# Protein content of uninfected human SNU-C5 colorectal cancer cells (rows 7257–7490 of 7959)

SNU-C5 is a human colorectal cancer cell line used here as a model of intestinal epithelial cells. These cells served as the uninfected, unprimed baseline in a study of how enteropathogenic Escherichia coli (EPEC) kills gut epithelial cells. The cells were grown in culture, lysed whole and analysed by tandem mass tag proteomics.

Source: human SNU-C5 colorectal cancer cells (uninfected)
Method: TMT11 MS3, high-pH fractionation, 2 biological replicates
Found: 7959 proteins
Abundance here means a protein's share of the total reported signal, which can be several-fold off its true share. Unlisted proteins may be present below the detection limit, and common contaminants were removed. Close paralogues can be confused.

| Rank | Gene | Protein | Share (ppm) | Found in |
| --- | --- | --- | --- | --- |
| 7257 | TSPAN3 | Tetraspanin-3 | 2.1 | 1/2 |
| 7258 | PTOV1 | Prostate tumor-overexpressed gene 1 protein | 2.1 | 2/2 |
| 7259 | MBTD1 | MBT domain-containing protein 1 | 2.1 | 1/2 |
| 7260 | TM7SF3 | Transmembrane 7 superfamily member 3 | 2.1 | 2/2 |
| 7261 | MAN2C1 | Alpha-mannosidase 2C1 | 2.1 | 1/2 |
| 7262 | CDAN1 | Codanin-1 | 2.1 | 1/2 |
| 7263 | ETV3 | ETS translocation variant 3 | 2.1 | 2/2 |
| 7264 | FAM135A | Protein FAM135A | 2.1 | 2/2 |
| 7265 | ZFP64 | Zinc finger protein 64 | 2.1 | 1/2 |
| 7266 | FADS3 | Fatty acid desaturase 3 | 2.1 | 1/2 |
| 7267 | C1orf50 | Uncharacterized protein C1orf50 | 2.1 | 2/2 |
| 7268 | ARHGAP42 | Rho GTPase-activating protein 42 | 2.1 | 2/2 |
| 7269 | MAP1A | Microtubule-associated protein 1A | 2.1 | 2/2 |
| 7270 | SEMA3C | Semaphorin-3C | 2.1 | 1/2 |
| 7271 | TMEM68 | DGAT1/2-independent enzyme synthesizing storage lipids | 2.1 | 2/2 |
| 7272 | IGSF8 | Immunoglobulin superfamily member 8 | 2.1 | 1/2 |
| 7273 | CARD10 | Caspase recruitment domain-containing protein 10 | 2.1 | 1/2 |
| 7274 | PON3 | Serum paraoxonase/lactonase 3 | 2 | 2/2 |
| 7275 | NR4A1 | Nuclear receptor subfamily 4immunitygroup A member 1 | 2 | 2/2 |
| 7276 | ABCD4 | Lysosomal cobalamin transporter ABCD4 | 2 | 2/2 |
| 7277 | RUSC1 | AP-4 complex accessory subunit RUSC1 | 2 | 1/2 |
| 7278 | RAB38 | Ras-related protein Rab-38 | 2 | 2/2 |
| 7279 | HCFC2 | Host cell factor 2 | 2 | 2/2 |
| 7280 | CRACR2A | EF-hand calcium-binding domain-containing protein 4B | 2 | 2/2 |
| 7281 | NUDT4B | Diphosphoinositol polyphosphate phosphohydrolase NUDT4B | 2 | 2/2 |
| 7282 | BMP1 | Bone morphogenetic protein 1 | 2 | 1/2 |
| 7283 | SNX19 | Sorting nexin-19 | 2 | 2/2 |
| 7284 | HLA-B | HLA class I histocompatibility antigen, B alpha chain | 2 | 1/2 |
| 7285 | ZNF597 | Zinc finger protein 597 | 2 | 1/2 |
| 7286 | IFT88 | Intraflagellar transport protein 88 homolog | 2 | 1/2 |
| 7287 | POLH | DNA polymerase eta | 2 | 1/2 |
| 7288 | ULBP2 | UL16-binding protein 2 | 2 | 1/2 |
| 7289 | PDE8A | High affinity cAMP-specific and IBMX-insensitive 3',5'-cyclic phosphodiesterase 8A | 2 | 2/2 |
| 7290 | MKNK1 | MAP kinase-interacting serine/threonine-protein kinase 1 | 2 | 2/2 |
| 7291 | PAM | Peptidyl-glycine alpha-amidating monooxygenase | 2 | 1/2 |
| 7292 | COX11 | Cytochrome c oxidase assembly protein COX11, mitochondrial | 2 | 1/2 |
| 7293 | SCAP | Sterol regulatory element-binding protein cleavage-activating protein | 2 | 1/2 |
| 7294 | TNKS2 | Poly [ADP-ribose] polymerase tankyrase-2 | 2 | 1/2 |
| 7295 | HRH1 | Histamine H1 receptor | 2 | 1/2 |
| 7296 | KCNK5 | Potassium channel subfamily K member 5 | 2 | 1/2 |
| 7297 | CYHR1 | Cysteine and histidine-rich protein 1 | 2 | 1/2 |
| 7298 | ERN1 | Serine/threonine-protein kinase/endoribonuclease IRE1 | 2 | 2/2 |
| 7299 | SESTD1 | SEC14 domain and spectrin repeat-containing protein 1 | 2 | 1/2 |
| 7300 | PRR3 | Proline-rich protein 3 | 2 | 2/2 |
| 7301 | PLPP6 | Polyisoprenoid diphosphate/phosphate phosphohydrolase PLPP6 | 2 | 2/2 |
| 7302 | TANC2 | Protein TANC2 | 2 | 2/2 |
| 7303 | PRIMPOL | DNA-directed primase/polymerase protein | 2 | 2/2 |
| 7304 | TOMM40L | Mitochondrial import receptor subunit TOM40B | 1.9 | 2/2 |
| 7305 | GEMIN7 | Gem-associated protein 7 | 1.9 | 1/2 |
| 7306 | HOXA5 | Homeobox protein Hox-A5 | 1.9 | 2/2 |
| 7307 | FAM221A | Protein FAM221A | 1.9 | 1/2 |
| 7308 | SLC25A51 | Mitochondrial nicotinamide adenine dinucleotide transporter SLC25A51 | 1.9 | 1/2 |
| 7309 | PIK3CD | Phosphatidylinositol 4,5-bisphosphate 3-kinase catalytic subunit delta isoform | 1.9 | 1/2 |
| 7310 | ARHGAP44 | Rho GTPase-activating protein 44 | 1.9 | 1/2 |
| 7311 | RPUSD1 | RNA pseudouridylate synthase domain-containing protein 1 | 1.9 | 1/2 |
| 7312 | GORAB | RAB6-interacting golgin | 1.9 | 2/2 |
| 7313 | PHF12 | PHD finger protein 12 | 1.9 | 1/2 |
| 7314 | PIK3R3 | Phosphatidylinositol 3-kinase regulatory subunit gamma | 1.9 | 1/2 |
| 7315 | CEP20 | Centrosomal protein 20 | 1.9 | 2/2 |
| 7316 | PPP2R3C | Serine/threonine-protein phosphatase 2A regulatory subunit B'' subunit gamma | 1.9 | 2/2 |
| 7317 | PLXNB1 | Plexin-B1 | 1.9 | 1/2 |
| 7318 | KIF4B | Chromosome-associated kinesin KIF4B | 1.9 | 1/2 |
| 7319 | FBXW5 | F-box/WD repeat-containing protein 5 | 1.9 | 2/2 |
| 7320 | TOPORS | E3 ubiquitin-protein ligase Topors | 1.9 | 2/2 |
| 7321 | BLTP2 | Bridge-like lipid transfer protein family member 2 | 1.9 | 2/2 |
| 7322 | MAST3 | Microtubule-associated serine/threonine-protein kinase 3 | 1.9 | 2/2 |
| 7323 | DGCR6L | Protein DGCR6L | 1.9 | 1/2 |
| 7324 | EPHA4 | Ephrin type-A receptor 4 | 1.9 | 2/2 |
| 7325 | ZNF414 | Zinc finger protein 414 | 1.9 | 2/2 |
| 7326 | ALKBH7 | Alpha-ketoglutarate-dependent dioxygenase alkB homolog 7, mitochondrial | 1.9 | 2/2 |
| 7327 | KMT2B | Histone-lysine N-methyltransferase 2B | 1.9 | 2/2 |
| 7328 | ZFYVE26 | Zinc finger FYVE domain-containing protein 26 | 1.9 | 2/2 |
| 7329 | FBH1 | F-box DNA helicase 1 | 1.9 | 1/2 |
| 7330 | PRDM15 | PR domain zinc finger protein 15 | 1.9 | 1/2 |
| 7331 | EOLA2 | Protein EOLA2 | 1.9 | 1/2 |
| 7332 | RAB6C | Ras-related protein Rab-6C | 1.9 | 1/2 |
| 7333 | GABARAPL1 | Gamma-aminobutyric acid receptor-associated protein-like 1 | 1.9 | 1/2 |
| 7334 | TUBG2 | Tubulin gamma-2 chain | 1.8 | 1/2 |
| 7335 | ZXDC | Zinc finger protein ZXDC | 1.8 | 2/2 |
| 7336 | HROB | Homologous recombination OB-fold protein | 1.8 | 1/2 |
| 7337 | OGFOD3 | 2-oxoglutarate and iron-dependent oxygenase domain-containing protein 3 | 1.8 | 2/2 |
| 7338 | RBM4B | RNA-binding protein 4B | 1.8 | 2/2 |
| 7339 | AREL1 | Apoptosis-resistant E3 ubiquitin protein ligase 1 | 1.8 | 1/2 |
| 7340 | BLZF1 | Golgin-45 | 1.8 | 2/2 |
| 7341 | EIF4E3 | Eukaryotic translation initiation factor 4E type 3 | 1.8 | 1/2 |
| 7342 | TAF1C | TATA box-binding protein-associated factor RNA polymerase I subunit C | 1.8 | 2/2 |
| 7343 | LRP6 | Low-density lipoprotein receptor-related protein 6 | 1.8 | 2/2 |
| 7344 | ADCY7 | Adenylate cyclase type 7 | 1.8 | 1/2 |
| 7345 | PGS1 | CDP-diacylglycerol--glycerol-3-phosphate 3-phosphatidyltransferase, mitochondrial | 1.8 | 2/2 |
| 7346 | ZNF805 | Zinc finger protein 805 | 1.8 | 1/2 |
| 7347 | SLC43A1 | Large neutral amino acids transporter small subunit 3 | 1.8 | 1/2 |
| 7348 | ATL1 | Atlastin-1 | 1.8 | 2/2 |
| 7349 | PHF1 | PHD finger protein 1 | 1.8 | 1/2 |
| 7350 | CYB561A3 | Lysosomal membrane ascorbate-dependent ferrireductase CYB561A3 | 1.8 | 2/2 |
| 7351 | AMD1 | S-adenosylmethionine decarboxylase proenzyme | 1.8 | 1/2 |
| 7352 | PACRGL | PACRG-like protein | 1.8 | 2/2 |
| 7353 | ANK1 | Ankyrin-1 | 1.8 | 1/2 |
| 7354 | USP54 | Ubiquitin carboxyl-terminal hydrolase 54 | 1.8 | 1/2 |
| 7355 | SASH1 | SAM and SH3 domain-containing protein 1 | 1.8 | 2/2 |
| 7356 | HOXA4 | Homeobox protein Hox-A4 | 1.8 | 1/2 |
| 7357 | MYH13 | Myosin-13 | 1.8 | 1/2 |
| 7358 | LDHAL6A | L-lactate dehydrogenase A-like 6A | 1.8 | 1/2 |
| 7359 | MPV17L2 | Mpv17-like protein 2 | 1.8 | 2/2 |
| 7360 | CA5B | Carbonic anhydrase 5B, mitochondrial | 1.8 | 1/2 |
| 7361 | IL27RA | Interleukin-27 receptor subunit alpha | 1.8 | 2/2 |
| 7362 | SLC22A5 | Organic cation/carnitine transporter 2 | 1.7 | 2/2 |
| 7363 | JMJD4 | 2-oxoglutarate and iron-dependent oxygenase JMJD4 | 1.7 | 2/2 |
| 7364 | PRSS22 | Brain-specific serine protease 4 | 1.7 | 1/2 |
| 7365 | CDK10 | Cyclin-dependent kinase 10 | 1.7 | 1/2 |
| 7366 | TLCD3A | TLC domain-containing protein 3A | 1.7 | 1/2 |
| 7367 | KCTD21 | BTB/POZ domain-containing protein KCTD21 | 1.7 | 1/2 |
| 7368 | TPPP | Tubulin polymerization-promoting protein | 1.7 | 2/2 |
| 7369 | RBM48 | RNA-binding protein 48 | 1.7 | 1/2 |
| 7370 | CSGALNACT2 | Chondroitin sulfate N-acetylgalactosaminyltransferase 2 | 1.7 | 2/2 |
| 7371 | SENP7 | Sentrin-specific protease 7 | 1.7 | 1/2 |
| 7372 | THAP4 | Peroxynitrite isomerase THAP4 | 1.7 | 1/2 |
| 7373 | TGFBR2 | TGF-beta receptor type-2 | 1.7 | 2/2 |
| 7374 | SLFN13 | Schlafen family member 13 | 1.7 | 2/2 |
| 7375 | HEMK2 | Methyltransferase HEMK2 | 1.7 | 1/2 |
| 7376 | VAMP5 | Vesicle-associated membrane protein 5 | 1.7 | 2/2 |
| 7377 | EZH1 | Histone-lysine N-methyltransferase EZH1 | 1.7 | 1/2 |
| 7378 | PPRC1 | Peroxisome proliferator-activated receptor gamma coactivator-related protein 1 | 1.7 | 1/2 |
| 7379 | ATP5F1E | ATP synthase F(1) complex subunit epsilon, mitochondrial | 1.7 | 1/2 |
| 7380 | TNFRSF10C | Tumor necrosis factor receptor superfamily member 10C | 1.7 | 1/2 |
| 7381 | SECISBP2 | Selenocysteine insertion sequence-binding protein 2 | 1.7 | 1/2 |
| 7382 | VPS54 | Vacuolar protein sorting-associated protein 54 | 1.7 | 2/2 |
| 7383 | TBC1D7 | TBC1 domain family member 7 | 1.7 | 1/2 |
| 7384 | MEF2A | Myocyte-specific enhancer factor 2A | 1.7 | 1/2 |
| 7385 | GRHL1 | Grainyhead-like protein 1 homolog | 1.6 | 2/2 |
| 7386 | CCNC | Cyclin-C | 1.6 | 1/2 |
| 7387 | TOP1MT | DNA topoisomerase I, mitochondrial | 1.6 | 2/2 |
| 7388 | FAM171A2 | Protein FAM171A2 | 1.6 | 1/2 |
| 7389 | SHQ1 | Protein SHQ1 homolog | 1.6 | 1/2 |
| 7390 | XK | Endoplasmic reticulum membrane adapter protein XK | 1.6 | 1/2 |
| 7391 | BOK | Bcl-2-related ovarian killer protein | 1.6 | 1/2 |
| 7392 | HSF2 | Heat shock factor protein 2 | 1.6 | 1/2 |
| 7393 | ZFYVE21 | Zinc finger FYVE domain-containing protein 21 | 1.6 | 1/2 |
| 7394 | ZNF28 | Zinc finger protein 28 | 1.6 | 1/2 |
| 7395 | ZMAT5 | Zinc finger matrin-type protein 5 | 1.6 | 2/2 |
| 7396 | ZNF124 | Zinc finger protein 124 | 1.6 | 1/2 |
| 7397 | AZI2 | 5-azacytidine-induced protein 2 | 1.6 | 1/2 |
| 7398 | EDEM2 | ER degradation-enhancing alpha-mannosidase-like protein 2 | 1.6 | 2/2 |
| 7399 | RB1CC1 | RB1-inducible coiled-coil protein 1 | 1.6 | 1/2 |
| 7400 | RBAK | RB-associated KRAB zinc finger protein | 1.6 | 1/2 |
| 7401 | KLHDC10 | Kelch domain-containing protein 10 | 1.6 | 2/2 |
| 7402 | PPFIA3 | Liprin-alpha-3 | 1.6 | 2/2 |
| 7403 | GTPBP2 | GTP-binding protein 2 | 1.6 | 1/2 |
| 7404 | ZNF324B | Zinc finger protein 324B | 1.6 | 1/2 |
| 7405 | NEURL4 | Neuralized-like protein 4 | 1.6 | 2/2 |
| 7406 | TCAF2 | TRPM8 channel-associated factor 2 | 1.6 | 1/2 |
| 7407 | SLC25A23 | Mitochondrial adenyl nucleotide antiporter SLC25A23 | 1.6 | 1/2 |
| 7408 | BHLHA15 | Class A basic helix-loop-helix protein 15 | 1.6 | 1/2 |
| 7409 | TMEM186 | Transmembrane protein 186 | 1.6 | 1/2 |
| 7410 | RSPRY1 | RING finger and SPRY domain-containing protein 1 | 1.6 | 1/2 |
| 7411 | PANK3 | Pantothenate kinase 3 | 1.6 | 2/2 |
| 7412 | ACTR1B | Beta-centractin | 1.6 | 1/2 |
| 7413 | PEX10 | Peroxisome biogenesis factor 10 | 1.6 | 1/2 |
| 7414 | ITGB2 | Integrin beta-2 | 1.5 | 2/2 |
| 7415 | RARG | Retinoic acid receptor gamma | 1.5 | 1/2 |
| 7416 | KSR1 | Kinase suppressor of Ras 1 | 1.5 | 2/2 |
| 7417 | FAAH | Fatty-acid amide hydrolase 1 | 1.5 | 2/2 |
| 7418 | LY6D | Lymphocyte antigen 6D | 1.5 | 1/2 |
| 7419 | ARL14EP | ARL14 effector protein | 1.5 | 1/2 |
| 7420 | ITPR1 | Inositol 1,4,5-trisphosphate-gated calcium channel ITPR1 | 1.5 | 2/2 |
| 7421 | PHLDB3 | Pleckstrin homology-like domain family B member 3 | 1.5 | 2/2 |
| 7422 | SLC27A3 | Long-chain fatty acid transport protein 3 | 1.5 | 2/2 |
| 7423 | TRIM6 | Tripartite motif-containing protein 6 | 1.5 | 1/2 |
| 7424 | BORCS6 | BLOC-1-related complex subunit 6 | 1.5 | 2/2 |
| 7425 | ZNF184 | Zinc finger protein 184 | 1.5 | 2/2 |
| 7426 | XYLT2 | Xylosyltransferase 2 | 1.5 | 2/2 |
| 7427 | CDC25C | M-phase inducer phosphatase 3 | 1.5 | 1/2 |
| 7428 | PRR11 | Proline-rich protein 11 | 1.5 | 1/2 |
| 7429 | ZBTB9 | Zinc finger and BTB domain-containing protein 9 | 1.5 | 1/2 |
| 7430 | TMEM127 | Transmembrane protein 127 | 1.5 | 2/2 |
| 7431 | ANKRD13C | Ankyrin repeat domain-containing protein 13C | 1.5 | 1/2 |
| 7432 | USP43 | Ubiquitin carboxyl-terminal hydrolase 43 | 1.5 | 2/2 |
| 7433 | SLC41A1 | Solute carrier family 41 member 1 | 1.5 | 2/2 |
| 7434 | SCYL3 | Protein-associating with the carboxyl-terminal domain of ezrin | 1.5 | 2/2 |
| 7435 | PTDSS2 | Phosphatidylserine synthase 2 | 1.5 | 2/2 |
| 7436 | FOXRED2 | FAD-dependent oxidoreductase domain-containing protein 2 | 1.5 | 2/2 |
| 7437 | ZNF771 | Zinc finger protein 771 | 1.5 | 2/2 |
| 7438 | MCPH1 | Microcephalin | 1.5 | 1/2 |
| 7439 | GRB10 | Growth factor receptor-bound protein 10 | 1.5 | 2/2 |
| 7440 | RDH12 | Retinol dehydrogenase 12 | 1.5 | 1/2 |
| 7441 | ITGB8 | Integrin beta-8 | 1.5 | 1/2 |
| 7442 | POLD4 | DNA polymerase delta subunit 4 | 1.4 | 1/2 |
| 7443 | SFR1 | Swi5-dependent recombination DNA repair protein 1 homolog | 1.4 | 1/2 |
| 7444 | SUPT3H | Transcription initiation protein SPT3 homolog | 1.4 | 2/2 |
| 7445 | CCNE2 | G1/S-specific cyclin-E2 | 1.4 | 2/2 |
| 7446 | BMPR2 | Bone morphogenetic protein receptor type-2 | 1.4 | 1/2 |
| 7447 | LACC1 | Purine nucleoside phosphorylase LACC1 | 1.4 | 1/2 |
| 7448 | ROGDI | Protein rogdi homolog | 1.4 | 2/2 |
| 7449 | MYRF | Myelin regulatory factor | 1.4 | 1/2 |
| 7450 | UBE3D | E3 ubiquitin-protein ligase E3D | 1.4 | 2/2 |
| 7451 | MOSPD1 | Motile sperm domain-containing protein 1 | 1.4 | 2/2 |
| 7452 | DENND6A | Protein DENND6A | 1.4 | 1/2 |
| 7453 | LRRC45 | Leucine-rich repeat-containing protein 45 | 1.4 | 2/2 |
| 7454 | PPP2R3A | Serine/threonine-protein phosphatase 2A regulatory subunit B'' subunit alpha | 1.4 | 2/2 |
| 7455 | SLC36A1 | Proton-coupled amino acid transporter 1 | 1.4 | 1/2 |
| 7456 | TNFSF9 | Tumor necrosis factor ligand superfamily member 9 | 1.4 | 2/2 |
| 7457 | ZNF324 | Zinc finger protein 324A | 1.4 | 1/2 |
| 7458 | TEDC1 | Tubulin epsilon and delta complex protein 1 | 1.4 | 2/2 |
| 7459 | TREX1 | Three-prime repair exonuclease 1 | 1.4 | 2/2 |
| 7460 | GTF2IRD1 | General transcription factor II-I repeat domain-containing protein 1 | 1.4 | 1/2 |
| 7461 | IFT122 | Intraflagellar transport protein 122 homolog | 1.4 | 2/2 |
| 7462 | PRR14 | Proline-rich protein 14 | 1.4 | 1/2 |
| 7463 | ARL15 | ADP-ribosylation factor-like protein 15 | 1.4 | 2/2 |
| 7464 | PPP1R13B | Apoptosis-stimulating of p53 protein 1 | 1.4 | 2/2 |
| 7465 | HSP90AA2P | Heat shock protein HSP 90-alpha A2 | 1.4 | 1/2 |
| 7466 | LOXL4 | Lysyl oxidase homolog 4 | 1.4 | 1/2 |
| 7467 | CPAP | Centrosomal P4.1-associated protein | 1.4 | 1/2 |
| 7468 | CEBPA | CCAAT/enhancer-binding protein alpha | 1.4 | 1/2 |
| 7469 | QPCTL | Glutaminyl-peptide cyclotransferase-like protein | 1.4 | 2/2 |
| 7470 | IFT70B | Intraflagellar transport protein 70B | 1.4 | 1/2 |
| 7471 | C1R | Complement C1r subcomponent | 1.4 | 2/2 |
| 7472 | ULBP3 | UL16-binding protein 3 | 1.4 | 1/2 |
| 7473 | FMN1 | Formin-1 | 1.4 | 1/2 |
| 7474 | DDX60 | Probable ATP-dependent RNA helicase DDX60 | 1.4 | 2/2 |
| 7475 | PCBP4 | Poly(rC)-binding protein 4 | 1.3 | 1/2 |
| 7476 | SBNO2 | Protein strawberry notch homolog 2 | 1.3 | 1/2 |
| 7477 | WWC1 | Protein KIBRA | 1.3 | 1/2 |
| 7478 | CMTM7 | CKLF-like MARVEL transmembrane domain-containing protein 7 | 1.3 | 1/2 |
| 7479 | NDOR1 | NADPH-dependent diflavin oxidoreductase 1 | 1.3 | 2/2 |
| 7480 | PPFIBP2 | Liprin-beta-2 | 1.3 | 1/2 |
| 7481 | CDKN1A | Cyclin-dependent kinase inhibitor 1 | 1.3 | 1/2 |
| 7482 | ARMC5 | Armadillo repeat-containing protein 5 | 1.3 | 1/2 |
| 7483 | NEIL2 | Endonuclease 8-like 2 | 1.3 | 2/2 |
| 7484 | FIG4 | Polyphosphoinositide phosphatase | 1.3 | 2/2 |
| 7485 | CHKB | Choline/ethanolamine kinase | 1.3 | 1/2 |
| 7486 | NDUFAF8 | NADH dehydrogenase [ubiquinone] 1 alpha subcomplex assembly factor 8 | 1.3 | 1/2 |
| 7487 | DGCR2 | Integral membrane protein DGCR2/IDD | 1.3 | 1/2 |
| 7488 | CBX2 | Chromobox protein homolog 2 | 1.3 | 1/2 |
| 7489 | ARHGEF35 | Rho guanine nucleotide exchange factor 35 | 1.3 | 2/2 |
| 7490 | POLR2J3 | DNA-directed RNA polymerase II subunit RPB11-b2 | 1.3 | 1/2 |